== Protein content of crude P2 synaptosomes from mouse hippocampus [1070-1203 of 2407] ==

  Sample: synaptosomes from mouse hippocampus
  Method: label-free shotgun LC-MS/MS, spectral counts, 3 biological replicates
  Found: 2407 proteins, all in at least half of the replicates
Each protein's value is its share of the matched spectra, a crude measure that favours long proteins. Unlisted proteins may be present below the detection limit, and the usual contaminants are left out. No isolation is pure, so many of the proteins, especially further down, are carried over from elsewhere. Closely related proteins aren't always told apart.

{"rank": 1070, "gene": "Lingo1", "protein id": "Q9D1T0", "name": "Leucine-rich repeat and immunoglobulin-like domain-containing nogo receptor-interacting protein 1", "amount (ppm)": 190, "annotated in": "cell membrane"}
{"rank": 1071, "gene": "Ddrgk1", "protein id": "Q80WW9", "name": "DDRGK domain-containing protein 1", "amount (ppm)": 190, "annotated in": "endoplasmic reticulum"}
{"rank": 1072, "gene": "Ptprn2", "protein id": "P80560", "name": "Receptor-type tyrosine-protein phosphatase N2", "amount (ppm)": 190, "annotated in": "cytoplasmic vesicle and secretory vesicle membrane"}
{"rank": 1073, "gene": "Uqcc2", "protein id": "Q9CQY6", "name": "Ubiquinol-cytochrome c reductase complex assembly factor 2", "amount (ppm)": 190, "annotated in": "mitochondrion"}
{"rank": 1074, "gene": "Rgs10", "protein id": "Q9CQE5", "name": "Regulator of G-protein signaling 10", "amount (ppm)": 190, "annotated in": "cytoplasm and cytosol"}
{"rank": 1075, "gene": "Hras", "protein id": "Q61411", "name": "GTPase HRas", "amount (ppm)": 190, "annotated in": "cell membrane and Golgi"}
{"rank": 1076, "gene": "Tmem11", "protein id": "Q8BK08", "name": "Transmembrane protein 11, mitochondrial", "amount (ppm)": 190, "annotated in": "mitochondrion"}
{"rank": 1077, "gene": "Ola1", "protein id": "Q9CZ30", "name": "Obg-like ATPase 1", "amount (ppm)": 190, "annotated in": "cytoplasm and nucleus"}
{"rank": 1078, "gene": "Plpbp", "protein id": "Q9Z2Y8", "name": "Pyridoxal phosphate homeostasis protein", "amount (ppm)": 190, "annotated in": ""}
{"rank": 1079, "gene": "Armc6", "protein id": "Q8BNU0", "name": "Armadillo repeat-containing protein 6", "amount (ppm)": 190, "annotated in": ""}
{"rank": 1080, "gene": "Gng7", "protein id": "Q61016", "name": "Guanine nucleotide-binding protein G(I)/G(S)/G(O) subunit gamma-7", "amount (ppm)": 190, "annotated in": "cell membrane"}
{"rank": 1081, "gene": "Ptrh2", "protein id": "Q8R2Y8", "name": "Peptidyl-tRNA hydrolase 2, mitochondrial", "amount (ppm)": 190, "annotated in": "mitochondrion"}
{"rank": 1082, "gene": "Cotl1", "protein id": "Q9CQI6", "name": "Coactosin-like protein", "amount (ppm)": 190, "annotated in": "cytoplasm and cytoskeleton"}
{"rank": 1083, "gene": "Prxl2b", "protein id": "Q9DB60", "name": "Prostamide/prostaglandin F synthase", "amount (ppm)": 190, "annotated in": "cytoplasm and cytosol"}
{"rank": 1084, "gene": "Cd47", "protein id": "Q61735", "name": "Leukocyte surface antigen CD47", "amount (ppm)": 190, "annotated in": "cell membrane"}
{"rank": 1085, "gene": "Maip1", "protein id": "Q8BHE8", "name": "m-AAA protease-interacting protein 1, mitochondrial", "amount (ppm)": 190, "annotated in": "mitochondrion"}
{"rank": 1086, "gene": "Eif3l", "protein id": "Q8QZY1", "name": "Eukaryotic translation initiation factor 3 subunit L", "amount (ppm)": 190, "annotated in": "cytoplasm"}
{"rank": 1087, "gene": "Chmp5", "protein id": "Q9D7S9", "name": "Charged multivesicular body protein 5", "amount (ppm)": 190, "annotated in": "cytoplasm and cytosol"}
{"rank": 1088, "gene": "Chmp4b", "protein id": "Q9D8B3", "name": "Charged multivesicular body protein 4b", "amount (ppm)": 190, "annotated in": "cytoplasm and cytosol"}
{"rank": 1089, "gene": "Ctsd", "protein id": "P18242", "name": "Cathepsin D", "amount (ppm)": 190, "annotated in": "lysosome and melanosome"}
{"rank": 1090, "gene": "Mblac2", "protein id": "Q8BL86", "name": "Acyl-coenzyme A thioesterase MBLAC2", "amount (ppm)": 190, "annotated in": "endoplasmic reticulum and cell membrane"}
{"rank": 1091, "gene": "Nlgn3", "protein id": "Q8BYM5", "name": "Neuroligin-3", "amount (ppm)": 190, "annotated in": "cell membrane and synapse"}
{"rank": 1092, "gene": "Kalrn", "protein id": "A2CG49", "name": "Kalirin", "amount (ppm)": 190, "annotated in": "cytoplasm and cytoskeleton"}
{"rank": 1093, "gene": "Gpc4", "protein id": "P51655", "name": "Glypican-4", "amount (ppm)": 190, "annotated in": "cell membrane and secreted"}
{"rank": 1094, "gene": "Coq6", "protein id": "Q8R1S0", "name": "Ubiquinone biosynthesis monooxygenase COQ6, mitochondrial", "amount (ppm)": 190, "annotated in": "mitochondrion and Golgi"}
{"rank": 1095, "gene": "Uchl3", "protein id": "Q9JKB1", "name": "Ubiquitin carboxyl-terminal hydrolase isozyme L3", "amount (ppm)": 190, "annotated in": "cytoplasm"}
{"rank": 1096, "gene": "Ndufv3", "protein id": "Q8BK30", "name": "NADH dehydrogenase [ubiquinone] flavoprotein 3, mitochondrial", "amount (ppm)": 190, "annotated in": "mitochondrion"}
{"rank": 1097, "gene": "Gfer", "protein id": "P56213", "name": "FAD-linked sulfhydryl oxidase ALR", "amount (ppm)": 190, "annotated in": "mitochondrion"}
{"rank": 1098, "gene": "Atp6v1g1", "protein id": "Q9CR51", "name": "V-type proton ATPase subunit G 1", "amount (ppm)": 190, "annotated in": "apical cell membrane"}
{"rank": 1099, "gene": "Kars1", "protein id": "Q99MN1", "name": "Lysine--tRNA ligase", "amount (ppm)": 190, "annotated in": "cytoplasm and cytosol"}
{"rank": 1100, "gene": "Atic", "protein id": "Q9CWJ9", "name": "Bifunctional purine biosynthesis protein ATIC", "amount (ppm)": 190, "annotated in": "cytoplasm and cytosol"}
{"rank": 1101, "gene": "Dars1", "protein id": "Q922B2", "name": "Aspartate--tRNA ligase, cytoplasmic", "amount (ppm)": 190, "annotated in": "cytoplasm"}
{"rank": 1102, "gene": "Asrgl1", "protein id": "Q8C0M9", "name": "Isoaspartyl peptidase/L-asparaginase", "amount (ppm)": 190, "annotated in": "cytoplasm"}
{"rank": 1103, "gene": "Arpc5l", "protein id": "Q9D898", "name": "Actin-related protein 2/3 complex subunit 5-like protein", "amount (ppm)": 190, "annotated in": "cytoplasm and cytoskeleton"}
{"rank": 1104, "gene": "Rplp1", "protein id": "P47955", "name": "Large ribosomal subunit protein P1", "amount (ppm)": 180, "annotated in": ""}
{"rank": 1105, "gene": "Psmd1", "protein id": "Q3TXS7", "name": "26S proteasome non-ATPase regulatory subunit 1", "amount (ppm)": 180, "annotated in": ""}
{"rank": 1106, "gene": "Map2k4", "protein id": "P47809", "name": "Dual specificity mitogen-activated protein kinase kinase 4", "amount (ppm)": 180, "annotated in": "cytoplasm and nucleus"}
{"rank": 1107, "gene": "Actr1a", "protein id": "P61164", "name": "Alpha-centractin", "amount (ppm)": 180, "annotated in": "cytoplasm and cytoskeleton"}
{"rank": 1108, "gene": "Ctsb", "protein id": "P10605", "name": "Cathepsin B", "amount (ppm)": 180, "annotated in": "lysosome and melanosome"}
{"rank": 1109, "gene": "Ccdc22", "protein id": "Q9JIG7", "name": "Coiled-coil domain-containing protein 22", "amount (ppm)": 180, "annotated in": "endosome and cytoplasm"}
{"rank": 1110, "gene": "Vars2", "protein id": "Q3U2A8", "name": "Valine--tRNA ligase, mitochondrial", "amount (ppm)": 180, "annotated in": "mitochondrion"}
{"rank": 1111, "gene": "Ndufb3", "protein id": "Q9CQZ6", "name": "NADH dehydrogenase [ubiquinone] 1 beta subcomplex subunit 3", "amount (ppm)": 180, "annotated in": "mitochondrion"}
{"rank": 1112, "gene": "Eif5a/Eif5a2", "protein id": "P63242", "name": "Eukaryotic translation initiation factor 5A-1", "amount (ppm)": 180, "annotated in": "cytoplasm and nucleus"}
{"rank": 1113, "gene": "Ap3b2", "protein id": "Q9JME5", "name": "AP-3 complex subunit beta-2", "amount (ppm)": 180, "annotated in": "cytoplasmic vesicle and clathrin-coated vesicle membrane"}
{"rank": 1114, "gene": "Hars1", "protein id": "Q61035", "name": "Histidine--tRNA ligase, cytoplasmic", "amount (ppm)": 180, "annotated in": "cytoplasm"}
{"rank": 1115, "gene": "Sv2b", "protein id": "Q8BG39", "name": "Synaptic vesicle glycoprotein 2B", "amount (ppm)": 180, "annotated in": "cytoplasmic vesicle and secretory vesicle"}
{"rank": 1116, "gene": "Clip1", "protein id": "Q922J3", "name": "CAP-Gly domain-containing linker protein 1", "amount (ppm)": 180, "annotated in": "cytoplasm and cytoskeleton"}
{"rank": 1117, "gene": "Clasp1", "protein id": "Q80TV8", "name": "CLIP-associating protein 1", "amount (ppm)": 180, "annotated in": "cytoplasm and cytoskeleton"}
{"rank": 1118, "gene": "Hspa1b/Hspa1a", "protein id": "P17879", "name": "Heat shock 70 kDa protein 1B", "amount (ppm)": 180, "annotated in": "cytoplasm and cytoskeleton"}
{"rank": 1119, "gene": "Camk1", "protein id": "Q91YS8", "name": "Calcium/calmodulin-dependent protein kinase type 1", "amount (ppm)": 180, "annotated in": "cytoplasm and nucleus"}
{"rank": 1120, "gene": "Ppp1r21", "protein id": "Q3TDD9", "name": "Protein phosphatase 1 regulatory subunit 21", "amount (ppm)": 180, "annotated in": "early endosome"}
{"rank": 1121, "gene": "Rab5b", "protein id": "P61021", "name": "Ras-related protein Rab-5B", "amount (ppm)": 180, "annotated in": "cell membrane and early endosome membrane"}
{"rank": 1122, "gene": "Mccc1", "protein id": "Q99MR8", "name": "Methylcrotonoyl-CoA carboxylase subunit alpha, mitochondrial", "amount (ppm)": 180, "annotated in": "mitochondrion"}
{"rank": 1123, "gene": "Slc25a18", "protein id": "Q9DB41", "name": "Mitochondrial glutamate carrier 2", "amount (ppm)": 180, "annotated in": "mitochondrion"}
{"rank": 1124, "gene": "Mrpl37", "protein id": "Q921S7", "name": "Large ribosomal subunit protein mL37", "amount (ppm)": 180, "annotated in": "mitochondrion"}
{"rank": 1125, "gene": "Nudt2", "protein id": "P56380", "name": "Bis(5'-nucleosyl)-tetraphosphatase [asymmetrical]", "amount (ppm)": 180, "annotated in": ""}
{"rank": 1126, "gene": "Acsl1", "protein id": "P41216", "name": "Long-chain-fatty-acid--CoA ligase 1", "amount (ppm)": 180, "annotated in": "mitochondrion and peroxisome"}
{"rank": 1127, "gene": "Cul5", "protein id": "Q9D5V5", "name": "Cullin-5", "amount (ppm)": 180, "annotated in": "nucleus"}
{"rank": 1128, "gene": "Cdh13", "protein id": "Q9WTR5", "name": "Cadherin-13", "amount (ppm)": 180, "annotated in": "cell membrane and cytoplasm"}
{"rank": 1129, "gene": "Abi2", "protein id": "P62484", "name": "Abl interactor 2", "amount (ppm)": 180, "annotated in": "cell projection and lamellipodium"}
{"rank": 1130, "gene": "Psmb2", "protein id": "Q9R1P3", "name": "Proteasome subunit beta type-2", "amount (ppm)": 180, "annotated in": "cytoplasm and nucleus"}
{"rank": 1131, "gene": "Slc6a1", "protein id": "P31648", "name": "Sodium- and chloride-dependent GABA transporter 1", "amount (ppm)": 180, "annotated in": "cell membrane and presynapse"}
{"rank": 1132, "gene": "Acaa1a", "protein id": "Q921H8", "name": "3-ketoacyl-CoA thiolase A, peroxisomal", "amount (ppm)": 180, "annotated in": "peroxisome"}
{"rank": 1133, "gene": "Ccny", "protein id": "Q8BGU5", "name": "Cyclin-Y", "amount (ppm)": 180, "annotated in": "cell membrane"}
{"rank": 1134, "gene": "Emc8", "protein id": "O70378", "name": "ER membrane protein complex subunit 8", "amount (ppm)": 180, "annotated in": "endoplasmic reticulum"}
{"rank": 1135, "gene": "Plppr4", "protein id": "Q7TME0", "name": "Phospholipid phosphatase-related protein type 4", "amount (ppm)": 180, "annotated in": "postsynaptic density membrane"}
{"rank": 1136, "gene": "Mapre2", "protein id": "Q8R001", "name": "Microtubule-associated protein RP/EB family member 2", "amount (ppm)": 180, "annotated in": "cytoplasm and cytoskeleton"}
{"rank": 1137, "gene": "Uso1", "protein id": "Q9Z1Z0", "name": "General vesicular transport factor p115", "amount (ppm)": 180, "annotated in": "cytoplasm and cytosol"}
{"rank": 1138, "gene": "Coa7", "protein id": "Q921H9", "name": "Cytochrome c oxidase assembly factor 7", "amount (ppm)": 170, "annotated in": "mitochondrion"}
{"rank": 1139, "gene": "Hook3", "protein id": "Q8BUK6", "name": "Protein Hook homolog 3", "amount (ppm)": 170, "annotated in": "cytoplasm and cytoskeleton"}
{"rank": 1140, "gene": "Kiaa1671", "protein id": "Q8BRV5", "name": "Uncharacterized protein KIAA1671", "amount (ppm)": 170, "annotated in": ""}
{"rank": 1141, "gene": "Tsg101", "protein id": "Q61187", "name": "Tumor susceptibility gene 101 protein", "amount (ppm)": 170, "annotated in": "cytoplasm and early endosome membrane"}
{"rank": 1142, "gene": "Ndufaf7", "protein id": "Q9CWG8", "name": "Protein arginine methyltransferase NDUFAF7, mitochondrial", "amount (ppm)": 170, "annotated in": "mitochondrion"}
{"rank": 1143, "gene": "Mrps18b", "protein id": "Q99N84", "name": "Small ribosomal subunit protein mS40", "amount (ppm)": 170, "annotated in": "mitochondrion"}
{"rank": 1144, "gene": "Ahcy", "protein id": "P50247", "name": "Adenosylhomocysteinase", "amount (ppm)": 170, "annotated in": "cytoplasm and melanosome"}
{"rank": 1145, "gene": "Fdps", "protein id": "Q920E5", "name": "Farnesyl pyrophosphate synthase", "amount (ppm)": 170, "annotated in": "cytoplasm"}
{"rank": 1146, "gene": "Dguok", "protein id": "Q9QX60", "name": "Deoxyguanosine kinase, mitochondrial", "amount (ppm)": 170, "annotated in": "mitochondrion and cytoplasm"}
{"rank": 1147, "gene": "Slc30a9", "protein id": "Q5IRJ6", "name": "Proton-coupled zinc antiporter SLC30A9, mitochondrial", "amount (ppm)": 170, "annotated in": "mitochondrion and nucleus"}
{"rank": 1148, "gene": "Ncln", "protein id": "Q8VCM8", "name": "BOS complex subunit NCLN", "amount (ppm)": 170, "annotated in": "endoplasmic reticulum"}
{"rank": 1149, "gene": "Myo6", "protein id": "Q64331", "name": "Unconventional myosin-VI", "amount (ppm)": 170, "annotated in": "Golgi and nucleus"}
{"rank": 1150, "gene": "Hint2", "protein id": "Q9D0S9", "name": "Adenosine 5'-monophosphoramidase HINT2", "amount (ppm)": 170, "annotated in": "mitochondrion"}
{"rank": 1151, "gene": "Pgp", "protein id": "Q8CHP8", "name": "Glycerol-3-phosphate phosphatase", "amount (ppm)": 170, "annotated in": ""}
{"rank": 1152, "gene": "Dcakd", "protein id": "Q8BHC4", "name": "Dephospho-CoA kinase domain-containing protein", "amount (ppm)": 170, "annotated in": ""}
{"rank": 1153, "gene": "Dhrs1", "protein id": "Q99L04", "name": "Dehydrogenase/reductase SDR family member 1", "amount (ppm)": 170, "annotated in": "endoplasmic reticulum"}
{"rank": 1154, "gene": "Pnpla8", "protein id": "Q8K1N1", "name": "Calcium-independent phospholipase A2-gamma", "amount (ppm)": 170, "annotated in": "endoplasmic reticulum and mitochondrion"}
{"rank": 1155, "gene": "Psmc2", "protein id": "P46471", "name": "26S proteasome regulatory subunit 7", "amount (ppm)": 170, "annotated in": "cytoplasm"}
{"rank": 1156, "gene": "Sarm1", "protein id": "Q6PDS3", "name": "NAD(+) hydrolase SARM1", "amount (ppm)": 170, "annotated in": "cytoplasm and cell projection"}
{"rank": 1157, "gene": "Tbca", "protein id": "P48428", "name": "Tubulin-specific chaperone A", "amount (ppm)": 170, "annotated in": "cytoplasm and cytoskeleton"}
{"rank": 1158, "gene": "Mrpl49", "protein id": "Q9CQ40", "name": "Large ribosomal subunit protein mL49", "amount (ppm)": 170, "annotated in": "mitochondrion"}
{"rank": 1159, "gene": "Fabp7", "protein id": "P51880", "name": "Fatty acid-binding protein, brain", "amount (ppm)": 170, "annotated in": "cytoplasm"}
{"rank": 1160, "gene": "Rps3", "protein id": "P62908", "name": "Small ribosomal subunit protein uS3", "amount (ppm)": 170, "annotated in": "cytoplasm and nucleus"}
{"rank": 1161, "gene": "Tpm4", "protein id": "Q6IRU2", "name": "Tropomyosin alpha-4 chain", "amount (ppm)": 170, "annotated in": "cytoplasm and cytoskeleton"}
{"rank": 1162, "gene": "Numbl", "protein id": "O08919", "name": "Numb-like protein", "amount (ppm)": 170, "annotated in": "cytoplasm"}
{"rank": 1163, "gene": "Mrps2", "protein id": "Q924T2", "name": "Small ribosomal subunit protein uS2m", "amount (ppm)": 170, "annotated in": "mitochondrion"}
{"rank": 1164, "gene": "Them4", "protein id": "Q3UUI3", "name": "Acyl-coenzyme A thioesterase THEM4", "amount (ppm)": 170, "annotated in": "cell membrane and cell projection"}
{"rank": 1165, "gene": "Exoc3", "protein id": "Q6KAR6", "name": "Exocyst complex component 3", "amount (ppm)": 170, "annotated in": "cytoplasm and perinuclear region"}
{"rank": 1166, "gene": "Mccc2", "protein id": "Q3ULD5", "name": "Methylcrotonoyl-CoA carboxylase beta chain, mitochondrial", "amount (ppm)": 160, "annotated in": "mitochondrion"}
{"rank": 1167, "gene": "Mapk3", "protein id": "Q63844", "name": "Mitogen-activated protein kinase 3", "amount (ppm)": 160, "annotated in": "cytoplasm and nucleus"}
{"rank": 1168, "gene": "Coasy", "protein id": "Q9DBL7", "name": "Bifunctional coenzyme A synthase", "amount (ppm)": 160, "annotated in": "cytoplasm and mitochondrion"}
{"rank": 1169, "gene": "Acadsb", "protein id": "Q9DBL1", "name": "Short/branched chain specific acyl-CoA dehydrogenase, mitochondrial", "amount (ppm)": 160, "annotated in": "mitochondrion"}
{"rank": 1170, "gene": "Sccpdh", "protein id": "Q8R127", "name": "Saccharopine dehydrogenase-like oxidoreductase", "amount (ppm)": 160, "annotated in": ""}
{"rank": 1171, "gene": "Aldh3a2", "protein id": "P47740", "name": "Aldehyde dehydrogenase family 3 member A2", "amount (ppm)": 160, "annotated in": "membrane and microsome membrane"}
{"rank": 1172, "gene": "Rdh13", "protein id": "Q8CEE7", "name": "Retinol dehydrogenase 13", "amount (ppm)": 160, "annotated in": "mitochondrion"}
{"rank": 1173, "gene": "Kpna3", "protein id": "O35344", "name": "Importin subunit alpha-4", "amount (ppm)": 160, "annotated in": "cytoplasm and nucleus"}
{"rank": 1174, "gene": "Comt", "protein id": "O88587", "name": "Catechol O-methyltransferase", "amount (ppm)": 160, "annotated in": "cytoplasm and cell membrane"}
{"rank": 1175, "gene": "Vat1", "protein id": "Q62465", "name": "Synaptic vesicle membrane protein VAT-1 homolog", "amount (ppm)": 160, "annotated in": "cytoplasm and mitochondrion"}
{"rank": 1176, "gene": "Timm29", "protein id": "Q8BGX2", "name": "Mitochondrial import inner membrane translocase subunit Tim29", "amount (ppm)": 160, "annotated in": "mitochondrion"}
{"rank": 1177, "gene": "Sco1", "protein id": "Q5SUC9", "name": "Protein SCO1 homolog, mitochondrial", "amount (ppm)": 160, "annotated in": "mitochondrion"}
{"rank": 1178, "gene": "Atxn10", "protein id": "P28658", "name": "Ataxin-10", "amount (ppm)": 160, "annotated in": "cytoplasm and perinuclear region"}
{"rank": 1179, "gene": "Ndufa11", "protein id": "Q9D8B4", "name": "NADH dehydrogenase [ubiquinone] 1 alpha subcomplex subunit 11", "amount (ppm)": 160, "annotated in": "mitochondrion"}
{"rank": 1180, "gene": "Prps1", "protein id": "Q9D7G0", "name": "Ribose-phosphate pyrophosphokinase 1", "amount (ppm)": 160, "annotated in": ""}
{"rank": 1181, "gene": "Mrpl40", "protein id": "Q9Z2Q5", "name": "Large ribosomal subunit protein mL40", "amount (ppm)": 160, "annotated in": "mitochondrion"}
{"rank": 1182, "gene": "Exoc6b", "protein id": "A6H5Z3", "name": "Exocyst complex component 6B", "amount (ppm)": 160, "annotated in": ""}
{"rank": 1183, "gene": "Glo1", "protein id": "Q9CPU0", "name": "Lactoylglutathione lyase", "amount (ppm)": 160, "annotated in": ""}
{"rank": 1184, "gene": "Vps37c", "protein id": "Q8R105", "name": "Vacuolar protein sorting-associated protein 37C", "amount (ppm)": 160, "annotated in": "late endosome membrane"}
{"rank": 1185, "gene": "Psmc5", "protein id": "P62196", "name": "26S proteasome regulatory subunit 8", "amount (ppm)": 160, "annotated in": "cytoplasm and nucleus"}
{"rank": 1186, "gene": "Crocc", "protein id": "Q8CJ40", "name": "Rootletin", "amount (ppm)": 160, "annotated in": "cytoplasm and cytoskeleton"}
{"rank": 1187, "gene": "Camk2g", "protein id": "Q923T9", "name": "Calcium/calmodulin-dependent protein kinase type II subunit gamma", "amount (ppm)": 160, "annotated in": "sarcoplasmic reticulum membrane"}
{"rank": 1188, "gene": "Glrx3", "protein id": "Q9CQM9", "name": "Glutaredoxin-3", "amount (ppm)": 160, "annotated in": "cytoplasm and cytosol"}
{"rank": 1189, "gene": "Agpat1", "protein id": "O35083", "name": "1-acyl-sn-glycerol-3-phosphate acyltransferase alpha", "amount (ppm)": 160, "annotated in": "endoplasmic reticulum"}
{"rank": 1190, "gene": "Pdcd10", "protein id": "Q8VE70", "name": "Programmed cell death protein 10", "amount (ppm)": 160, "annotated in": "cytoplasm and Golgi"}
{"rank": 1191, "gene": "Vps33a", "protein id": "Q9D2N9", "name": "Vacuolar protein sorting-associated protein 33A", "amount (ppm)": 160, "annotated in": "cytoplasmic vesicle and late endosome membrane"}
{"rank": 1192, "gene": "Ppp2r5a", "protein id": "Q6PD03", "name": "Serine/threonine-protein phosphatase 2A 56 kDa regulatory subunit alpha isoform", "amount (ppm)": 160, "annotated in": "cytoplasm and nucleus"}
{"rank": 1193, "gene": "Ogt", "protein id": "Q8CGY8", "name": "UDP-N-acetylglucosamine--peptide N-acetylglucosaminyltransferase 110 kDa subunit", "amount (ppm)": 160, "annotated in": "cytoplasm and nucleus"}
{"rank": 1194, "gene": "Aldh18a1", "protein id": "Q9Z110", "name": "Delta-1-pyrroline-5-carboxylate synthase", "amount (ppm)": 160, "annotated in": "mitochondrion"}
{"rank": 1195, "gene": "Ttyh3", "protein id": "Q6P5F7", "name": "Protein tweety homolog 3", "amount (ppm)": 160, "annotated in": "cell membrane"}
{"rank": 1196, "gene": "Prkar1a", "protein id": "Q9DBC7", "name": "cAMP-dependent protein kinase type I-alpha regulatory subunit", "amount (ppm)": 160, "annotated in": "cell membrane"}
{"rank": 1197, "gene": "Syngr3", "protein id": "Q8R191", "name": "Synaptogyrin-3", "amount (ppm)": 160, "annotated in": "cytoplasmic vesicle and secretory vesicle"}
{"rank": 1198, "gene": "Crip2", "protein id": "Q9DCT8", "name": "Cysteine-rich protein 2", "amount (ppm)": 160, "annotated in": ""}
{"rank": 1199, "gene": "Gng4", "protein id": "P50153", "name": "Guanine nucleotide-binding protein G(I)/G(S)/G(O) subunit gamma-4", "amount (ppm)": 160, "annotated in": "cell membrane"}
{"rank": 1200, "gene": "Pycard", "protein id": "Q9EPB4", "name": "Apoptosis-associated speck-like protein containing a CARD", "amount (ppm)": 160, "annotated in": "cytoplasm and inflammasome"}
{"rank": 1201, "gene": "Nefh", "protein id": "P19246", "name": "Neurofilament heavy polypeptide", "amount (ppm)": 150, "annotated in": "cytoplasm and cytoskeleton"}
{"rank": 1202, "gene": "Mtres1", "protein id": "Q9CQF4", "name": "Mitochondrial transcription rescue factor 1", "amount (ppm)": 150, "annotated in": "mitochondrion"}
{"rank": 1203, "gene": "H2bc7/H2bc14/H2bc3/…", "protein id": "P10853", "name": "Histone H2B type 1-F/J/L", "amount (ppm)": 150, "annotated in": "nucleus and chromosome"}